# PhoX family protein (SCO3790) in Streptomyces coelicolor

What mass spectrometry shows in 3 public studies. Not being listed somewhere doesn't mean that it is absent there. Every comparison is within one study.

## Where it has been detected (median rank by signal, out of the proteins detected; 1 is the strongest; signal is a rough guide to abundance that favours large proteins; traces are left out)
- cultured cells: rank 340 of 1900 (3 studies, 210 to 1200)

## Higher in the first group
- 41 h vs 29 h after inoculation (after vs before phosphate depletion) [mycelium of Streptomyces coelicolor M145 from batch fermentations]: 14× (n=3)
- 65 h vs 33 h after inoculation (after vs before phosphate depletion) [mycelium of Streptomyces coelicolor M1152 from batch fermentations]: 15× (n=3)

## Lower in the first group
- strain 2H1I vs wild type [Streptomyces coelicolor colonies grown on SFM agar]: 7.1× (n=3)
- strain 9H1A vs wild type [Streptomyces coelicolor colonies grown on SFM agar]: 5.2× (n=3)